## Proteome of the most proximal small-intestinal crypts in the mouse (rows 1–301 of 5432)

Crypts were isolated from the first of twelve consecutive segments of the mouse small intestine, at the end nearest the stomach. Crypts hold the intestinal stem cells, their dividing progeny and the Paneth cells that secrete antimicrobial proteins. The proteins were measured by label-free data-independent acquisition mass spectrometry.

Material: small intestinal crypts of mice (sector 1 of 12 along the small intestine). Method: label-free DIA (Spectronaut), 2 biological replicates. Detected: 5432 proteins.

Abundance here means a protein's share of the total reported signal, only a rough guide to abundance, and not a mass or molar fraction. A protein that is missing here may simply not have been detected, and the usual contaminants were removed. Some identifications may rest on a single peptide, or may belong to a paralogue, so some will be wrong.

Hist1h2af/H2ac12/H2ac15 (Histone H2A type 1-F): 4.6%; H4c1 (Histone H4): 4.5%; H2bc7/H2bc3/H2bc12/… (Histone H2B type 1-F/J/L): 4.5%; H3c1 (Histone H3.1): 2.6%; H1-3 (Histone H1.3): 1.3%; Lyz1 (Lysozyme C-1): 1.2%; Atp5f1b (ATP synthase F(1) complex catalytic subunit beta, mitochondrial): 1%; Defa9 (Alpha-defensin 9): 1%, found in 1 of 2; Atp5f1a (ATP synthase F(1) complex subunit alpha, mitochondrial): 1%; Krt8 (Keratin, type II cytoskeletal 8): 0.82%; Mdh2 (Malate dehydrogenase, mitochondrial): 0.82%; Itln1 (Intelectin-1a): 0.66%; Actb (Actin, cytoplasmic 1): 0.62%; Defa1 (Alpha-defensin 1): 0.57%; Hspe1 (10 kDa heat shock protein, mitochondrial): 0.57%; Oat (Ornithine aminotransferase, mitochondrial): 0.53%; Hnrnpa2b1 (Heterogeneous nuclear ribonucleoproteins A2/B1): 0.49%; Krt19 (Keratin, type I cytoskeletal 19): 0.48%; Atp1a1 (Sodium/potassium-transporting ATPase subunit alpha-1): 0.47%; Cps1 (Carbamoyl-phosphate synthase [ammonia], mitochondrial): 0.46%; Hspa8 (Heat shock cognate 71 kDa protein): 0.4%; Tuba1b (Tubulin alpha-1B chain): 0.39%; Defa3/Defa8 (Alpha-defensin 3): 0.38%; Ldha (L-lactate dehydrogenase A chain): 0.38%; Ppia (Peptidyl-prolyl cis-trans isomerase A): 0.37%; H1-4 (Histone H1.4): 0.36%; Aldh1b1 (Aldehyde dehydrogenase X, mitochondrial): 0.32%; Rps27a (Ubiquitin-ribosomal protein eS31 fusion protein): 0.32%.
Agr2 (Anterior gradient protein 2 homolog): 0.31%; Hsp90ab1 (Heat shock protein HSP 90-beta): 0.31%; Actg1 (Actin, cytoplasmic 2): 0.31%; Defa6/Defa11 (Alpha-defensin 6/12): 0.31%, found in 1 of 2; Defa29 (Alpha-defensin 29): 0.3%; Hspa9 (Stress-70 protein, mitochondrial): 0.28%; Slc25a3 (Solute carrier family 25 member 3): 0.28%; Eef1a1 (Elongation factor 1-alpha 1): 0.27%; H1-5 (Histone H1.5): 0.26%; Prdx1 (Peroxiredoxin-1): 0.26%; Lgals2 (Galectin-2): 0.24%; Gapdh (Glyceraldehyde-3-phosphate dehydrogenase): 0.23%; P4hb (Protein disulfide-isomerase): 0.23%; Mtco2 (Cytochrome c oxidase subunit 2): 0.21%; Hspa5 (Endoplasmic reticulum chaperone BiP): 0.21%; Lgals4 (Galectin-4): 0.21%; Calm1 (Calmodulin): 0.21%; Slc25a5 (ADP/ATP translocase 2): 0.21%; Mdh1 (Malate dehydrogenase, cytoplasmic): 0.2%; Pfn1 (Profilin-1): 0.2%; Calr (Calreticulin): 0.2%; Tubb4b (Tubulin beta-4B chain): 0.19%; Rps9 (Small ribosomal subunit protein uS4): 0.19%; Pdia3 (Protein disulfide-isomerase A3): 0.19%; Ckmt1 (Creatine kinase U-type, mitochondrial): 0.18%; Eef2 (Elongation factor 2): 0.17%; Uqcrc1 (Cytochrome b-c1 complex subunit 1, mitochondrial): 0.17%; Rpl31 (Large ribosomal subunit protein eL31): 0.17%.
Lrch4 (Leucine-rich repeat and calponin homology domain-containing protein 4): 0.17%; Rps16 (Small ribosomal subunit protein uS9): 0.17%; Hnrnpu (Heterogeneous nuclear ribonucleoprotein U): 0.16%; Rpsa (Small ribosomal subunit protein uS2): 0.16%; Atp1b1 (Sodium/potassium-transporting ATPase subunit beta-1): 0.16%; Atp5f1c (ATP synthase F(1) complex subunit gamma, mitochondrial): 0.16%; Hsp90b1 (Endoplasmin): 0.16%; Ckb (Creatine kinase B-type): 0.15%; Pkm (Pyruvate kinase PKM): 0.15%; Rps6 (Small ribosomal subunit protein eS6): 0.15%; Ndufa4 (Cytochrome c oxidase subunit NDUFA4): 0.15%; Vdac2 (Non-selective voltage-gated ion channel VDAC2): 0.15%; Tkt (Transketolase): 0.14%; Atp5po (ATP synthase peripheral stalk subunit OSCP, mitochondrial): 0.14%; Atp5f1d (ATP synthase F(1) complex subunit delta, mitochondrial): 0.14%; Hnrnph1 (Heterogeneous nuclear ribonucleoprotein H): 0.14%; Hbb-b1 (Hemoglobin subunit beta-1): 0.14%; Psme1 (Proteasome activator complex subunit 1): 0.14%; Ncl (Nucleolin): 0.14%; Hba (Hemoglobin subunit alpha): 0.14%; Hsp90aa1 (Heat shock protein HSP 90-alpha): 0.14%; Hspd1 (60 kDa heat shock protein, mitochondrial): 0.14%; Ak2 (Adenylate kinase 2, mitochondrial): 0.14%; Cs (Citrate synthase, mitochondrial): 0.14%; Hnrnpc (Heterogeneous nuclear ribonucleoproteins C1/C2): 0.14%; Krt18 (Keratin, type I cytoskeletal 18): 0.14%; Aldob (Fructose-bisphosphate aldolase B): 0.14%; Cox6c (Cytochrome c oxidase subunit 6C): 0.13%.
Cfl1 (Cofilin-1): 0.13%; Sod1 (Superoxide dismutase [Cu-Zn]): 0.13%; Rpl13 (Large ribosomal subunit protein eL13): 0.13%; Rack1 (Small ribosomal subunit protein RACK1): 0.13%; Rpl27 (Large ribosomal subunit protein eL27): 0.13%; Hnrnpa3 (Heterogeneous nuclear ribonucleoprotein A3): 0.13%; Aco2 (Aconitate hydratase, mitochondrial): 0.13%; Tubb4a (Tubulin beta-4A chain): 0.13%; Rpl26 (Large ribosomal subunit protein uL24): 0.13%; Rpl6 (Large ribosomal subunit protein eL6): 0.13%; Rps14 (Small ribosomal subunit protein uS11): 0.13%; Gsto1 (Glutathione S-transferase omega-1): 0.13%; Bdh1 (D-beta-hydroxybutyrate dehydrogenase, mitochondrial): 0.12%; Cltc (Clathrin heavy chain 1): 0.12%; Adh1 (Alcohol dehydrogenase 1): 0.12%; Nme2 (Nucleoside diphosphate kinase B): 0.12%; Eppk1 (Epiplakin): 0.12%; Rpl3 (Large ribosomal subunit protein uL3): 0.12%; Rpl22 (Large ribosomal subunit protein eL22): 0.12%; Rps7 (Small ribosomal subunit protein eS7): 0.12%; Idh3a (Isocitrate dehydrogenase [NAD] subunit alpha, mitochondrial): 0.12%; Myl6 (Myosin light polypeptide 6): 0.12%; Phb2 (Prohibitin-2): 0.12%; Cox4i1 (Cytochrome c oxidase subunit 4 isoform 1, mitochondrial): 0.12%; Rpl14 (Large ribosomal subunit protein eL14): 0.12%; Ran (GTP-binding nuclear protein Ran): 0.12%; Sdhb (Succinate dehydrogenase [ubiquinone] iron-sulfur subunit, mitochondrial): 0.11%; Rpl15 (Large ribosomal subunit protein eL15): 0.11%.
Cyc1 (Cytochrome c1, heme protein, mitochondrial): 0.11%; Ywhag (14-3-3 protein gamma): 0.11%; Lmnb1 (Lamin-B1): 0.11%; Eno1 (Alpha-enolase): 0.11%; Anxa4 (Annexin A4): 0.11%; Defa5 (Alpha-defensin 5): 0.11%; Hnrnpk (Heterogeneous nuclear ribonucleoprotein K): 0.11%; Rpl23 (Large ribosomal subunit protein uL14): 0.11%; Eftud2 (116 kDa U5 small nuclear ribonucleoprotein component): 0.11%; H2az1/H2az2 (Histone H2A.Z): 0.11%; Sfpq (Splicing factor, proline- and glutamine-rich): 0.11%; Gstp1 (Glutathione S-transferase P 1): 0.11%; Mptx1 (Mucosal pentraxin): 0.11%; Tufm (Elongation factor Tu, mitochondrial): 0.11%; Fabp1 (Fatty acid-binding protein, liver): 0.11%; Ces2c (Acylcarnitine hydrolase): 0.11%; Cdh17 (Cadherin-17): 0.1%; Srsf1 (Serine/arginine-rich splicing factor 1): 0.1%; Aldh2 (Aldehyde dehydrogenase, mitochondrial): 0.1%; Ywhaz (14-3-3 protein zeta/delta): 0.1%; Arg2 (Arginase-2, mitochondrial): 0.1%; Tmpo (Lamina-associated polypeptide 2, isoforms alpha/zeta): 0.1%; Ppib (Peptidyl-prolyl cis-trans isomerase B): 0.1%; Pigr (Polymeric immunoglobulin receptor): 0.1%; Zg16 (Zymogen granule membrane protein 16): 0.1%; Hnrnpab (Heterogeneous nuclear ribonucleoprotein A/B): 0.1%; Cox5b (Cytochrome c oxidase subunit 5B, mitochondrial): 0.099%; Cox5a (Cytochrome c oxidase subunit 5A, mitochondrial): 0.099%.
Etfb (Electron transfer flavoprotein subunit beta): 0.099%; Mif (Macrophage migration inhibitory factor): 0.099%; Atp5pb (ATP synthase peripheral stalk subunit b, mitochondrial): 0.099%; Rpl8 (Large ribosomal subunit protein uL2): 0.099%; Tubb5 (Tubulin beta-5 chain): 0.098%; Rpl12 (Large ribosomal subunit protein uL11): 0.098%; Canx (Calnexin): 0.098%; Sema3b (Semaphorin-3B): 0.097%; Taldo1 (Transaldolase): 0.097%; Atp5pd (ATP synthase peripheral stalk subunit d, mitochondrial): 0.096%; Otc (Ornithine transcarbamylase, mitochondrial): 0.096%; Fbll1 (RNA 2'-O-methyltransferase FBLL1): 0.096%; Cyb5a (Cytochrome b5): 0.095%; Ugt1a7 (UDP-glucuronosyltransferase 1A7): 0.095%; Vdac1 (Non-selective voltage-gated ion channel VDAC1): 0.094%; Rps8 (Small ribosomal subunit protein eS8): 0.094%; Pabpc1 (Polyadenylate-binding protein 1): 0.094%; Atp5mf (ATP synthase F(0) complex subunit f, mitochondrial): 0.093%; Mocs3 (Adenylyltransferase and sulfurtransferase MOCS3): 0.093%; Pdia6 (Protein disulfide-isomerase A6): 0.093%; Cycs (Cytochrome c, somatic): 0.093%; Uqcrb (Cytochrome b-c1 complex subunit 7): 0.093%; Maoa (Amine oxidase [flavin-containing] A): 0.092%; Rpl35 (Large ribosomal subunit protein uL29): 0.091%; Phb1 (Prohibitin 1): 0.091%; Cox7a2 (Cytochrome c oxidase subunit 7A2, mitochondrial): 0.091%; Ptma (Prothymosin alpha): 0.09%; Rps25 (Small ribosomal subunit protein eS25): 0.09%.
Acat1 (Acetyl-CoA acetyltransferase, mitochondrial): 0.09%; Ywhae (14-3-3 protein epsilon): 0.09%; Uqcrh (Cytochrome b-c1 complex subunit 6, mitochondrial): 0.089%; Rpl7 (Large ribosomal subunit protein uL30): 0.089%; Prdx6 (Peroxiredoxin-6): 0.089%; Ndufs1 (NADH-ubiquinone oxidoreductase 75 kDa subunit, mitochondrial): 0.087%; Tpi1 (Triosephosphate isomerase): 0.087%; Cox6b1 (Cytochrome c oxidase subunit 6B1): 0.087%; Rpn1 (Dolichyl-diphosphooligosaccharide--protein glycosyltransferase subunit 1): 0.085%; Vil1 (Villin-1): 0.085%; Sdha (Succinate dehydrogenase [ubiquinone] flavoprotein subunit, mitochondrial): 0.085%; Rpl18 (Large ribosomal subunit protein eL18): 0.084%; Aldh18a1 (Delta-1-pyrroline-5-carboxylate synthase): 0.083%; Defa22 (Alpha-defensin 22): 0.083%; Npm1 (Nucleophosmin): 0.083%; Pcbp1 (Poly(rC)-binding protein 1): 0.082%; Mtarc2 (Mitochondrial amidoxime reducing component 2): 0.081%; Rps3 (Small ribosomal subunit protein uS3): 0.08%; Got2 (Aspartate aminotransferase, mitochondrial): 0.08%; Rps15a (Small ribosomal subunit protein uS8): 0.079%; Rps10 (Small ribosomal subunit protein eS10): 0.079%; Eef1d (Elongation factor 1-delta): 0.079%; H1-1 (Histone H1.1): 0.079%; Fh (Fumarate hydratase, mitochondrial): 0.079%; Rps21 (Small ribosomal subunit protein eS21): 0.077%; Rplp0 (Large ribosomal subunit protein uL10): 0.076%; Ppa1 (Inorganic pyrophosphatase): 0.076%; Rpl5 (Large ribosomal subunit protein uL18): 0.076%.
Vcp (Transitional endoplasmic reticulum ATPase): 0.076%; Rbp2 (Retinol-binding protein 2): 0.076%; Ddx4 (ATP-dependent RNA helicase DDX4): 0.076%; Rps3a (Small ribosomal subunit protein eS1): 0.076%; Slc12a2 (Solute carrier family 12 member 2): 0.076%; Rplp2 (Large ribosomal subunit protein P2): 0.075%; Uqcrc2 (Cytochrome b-c1 complex subunit 2, mitochondrial): 0.075%; Nono (Non-POU domain-containing octamer-binding protein): 0.075%; Uqcrq (Cytochrome b-c1 complex subunit 8): 0.074%; Srsf2 (Serine/arginine-rich splicing factor 2): 0.073%; Eif4a1 (Eukaryotic initiation factor 4A-I): 0.073%; Sec61b (Protein transport protein Sec61 subunit beta): 0.073%; Aldoa (Fructose-bisphosphate aldolase A): 0.072%; Ganab (Neutral alpha-glucosidase AB): 0.072%; Eef1g (Elongation factor 1-gamma): 0.072%; Rpl30 (Large ribosomal subunit protein eL30): 0.071%; Pcbp2 (Poly(rC)-binding protein 2): 0.071%; Pdha1 (Pyruvate dehydrogenase E1 component subunit alpha, somatic form, mitochondrial): 0.071%; Glud1 (Glutamate dehydrogenase 1, mitochondrial): 0.071%; Srsf3 (Serine/arginine-rich splicing factor 3): 0.071%; Pdia4 (Protein disulfide-isomerase A4): 0.07%; Myo1a (Unconventional myosin-Ia): 0.07%; Prkcsh (Glucosidase 2 subunit beta): 0.069%; H1-0 (Histone H1.0): 0.069%; Rps12 (Small ribosomal subunit protein eS12): 0.069%; Rpl21 (Large ribosomal subunit protein eL21): 0.069%; Rpl7a (Large ribosomal subunit protein eL8): 0.069%; Pklr (Pyruvate kinase PKLR): 0.068%.
Pgk1 (Phosphoglycerate kinase 1): 0.068%; Stmn1 (Stathmin): 0.068%; Epcam (Epithelial cell adhesion molecule): 0.068%; Dstn (Destrin): 0.068%; Timm13 (Mitochondrial import inner membrane translocase subunit Tim13): 0.068%; Myl12b (Myosin regulatory light chain 12B): 0.067%; Rpl19 (Large ribosomal subunit protein eL19): 0.067%; Immt (MICOS complex subunit Mic60): 0.067%; Mttp (Microsomal triglyceride transfer protein large subunit): 0.067%; Arhgdia (Rho GDP-dissociation inhibitor 1): 0.067%; Hnrnpm (Heterogeneous nuclear ribonucleoprotein M): 0.066%; Arpc4 (Actin-related protein 2/3 complex subunit 4): 0.066%; Rpl13a (Large ribosomal subunit protein uL13): 0.066%; Hnrnpl (Heterogeneous nuclear ribonucleoprotein L): 0.066%; Cir1 (Corepressor interacting with RBPJ 1): 0.066%; Rac1 (Ras-related C3 botulinum toxin substrate 1): 0.065%; Ptges3 (Prostaglandin E synthase 3): 0.065%; Rps11 (Small ribosomal subunit protein uS17): 0.065%; Krt20 (Keratin, type I cytoskeletal 20): 0.065%; Ndufa13 (NADH dehydrogenase [ubiquinone] 1 alpha subcomplex subunit 13): 0.065%; Rps20 (Small ribosomal subunit protein uS10): 0.065%; Hnrnpf (Heterogeneous nuclear ribonucleoprotein F): 0.065%; Serpinb1a (Leukocyte elastase inhibitor A): 0.064%; Uqcrfs1 (Cytochrome b-c1 complex subunit Rieske, mitochondrial): 0.064%; Ogdh (2-oxoglutarate dehydrogenase complex component E1): 0.064%; Dhx9 (ATP-dependent RNA helicase A): 0.064%; Ndufc2 (NADH dehydrogenase [ubiquinone] 1 subunit C2): 0.064%; Ddx5 (Probable ATP-dependent RNA helicase DDX5): 0.063%.
Arf5 (ADP-ribosylation factor 5): 0.063%; Rpl10a (Large ribosomal subunit protein uL1): 0.063%; Macroh2a1 (Core histone macro-H2A.1): 0.063%; Rpn2 (Dolichyl-diphosphooligosaccharide--protein glycosyltransferase subunit 2): 0.063%; Hnrnpa1 (Heterogeneous nuclear ribonucleoprotein A1): 0.063%; Tpm2 (Tropomyosin beta chain): 0.063%; Pgrmc1 (Membrane-associated progesterone receptor component 1): 0.063%; Park7 (Parkinson disease protein 7 homolog): 0.062%; Pebp1 (Phosphatidylethanolamine-binding protein 1): 0.062%; Pa2g4 (Proliferation-associated protein 2G4): 0.062%; Snrpd3 (Small nuclear ribonucleoprotein Sm D3): 0.062%; Actn4 (Alpha-actinin-4): 0.062%; Tcp1 (T-complex protein 1 subunit alpha): 0.062%; Cct8 (T-complex protein 1 subunit theta): 0.061%; Rpl35a (Large ribosomal subunit protein eL33): 0.061%; Pcna (Proliferating cell nuclear antigen): 0.061%; Rrbp1 (Ribosome-binding protein 1): 0.06%; Akr1a1 (Aldo-keto reductase family 1 member A1): 0.06%; Srsf7 (Serine/arginine-rich splicing factor 7): 0.06%; Hnrnpd (Heterogeneous nuclear ribonucleoprotein D0): 0.06%; Ehhadh (Peroxisomal bifunctional enzyme): 0.059%; Myh9 (Myosin-9): 0.059%; Set (Protein SET): 0.059%; Rps4x (Small ribosomal subunit protein eS4): 0.059%; Syncrip (Heterogeneous nuclear ribonucleoprotein Q): 0.059%; Echs1 (Enoyl-CoA hydratase, mitochondrial): 0.059%; Gdi2 (Rab GDP dissociation inhibitor beta): 0.058%; Atp5pf (ATP synthase peripheral stalk subunit F6, mitochondrial): 0.058%.
Rab1a (Ras-related protein Rab-1A): 0.058%; Evpl (Envoplakin): 0.058%; Mtch2 (Mitochondrial carrier homolog 2): 0.058%; Fkbp2 (Peptidyl-prolyl cis-trans isomerase FKBP2): 0.058%; Plac8 (Placenta-specific gene 8 protein): 0.058%; Pdhb (Pyruvate dehydrogenase E1 component subunit beta, mitochondrial): 0.057%; Gmds (GDP-mannose 4,6 dehydratase): 0.057%; Rps18 (Small ribosomal subunit protein uS13): 0.057%; Rps13 (Small ribosomal subunit protein uS15): 0.057%; Ptbp1 (Polypyrimidine tract-binding protein 1): 0.057%; Idh2 (Isocitrate dehydrogenase [NADP], mitochondrial): 0.056%; Rbmx (RNA-binding motif protein, X chromosome): 0.056%; Rps2 (Small ribosomal subunit protein uS5): 0.056%; Rab11b (Ras-related protein Rab-11B): 0.056%; Ddx39b (Spliceosome RNA helicase Ddx39b): 0.055%; B2m (Beta-2-microglobulin): 0.055%; Zdbf2 (DBF4-type zinc finger-containing protein 2 homolog): 0.054%; Rpl24 (Large ribosomal subunit protein eL24): 0.054%; Rpl17 (Large ribosomal subunit protein uL22): 0.054%; Capza1 (F-actin-capping protein subunit alpha-1): 0.054%; Cmpk1 (UMP-CMP kinase): 0.053%.

Alongside histones and mitochondrial ATP synthase, Paneth-cell secretory products rank near the top: lysozyme C-1, several alpha-defensins and intelectin-1a. Carbamoyl-phosphate synthase 1 and ornithine aminotransferase are also prominent, consistent with the arginine and citrulline metabolism of the small-intestinal epithelium.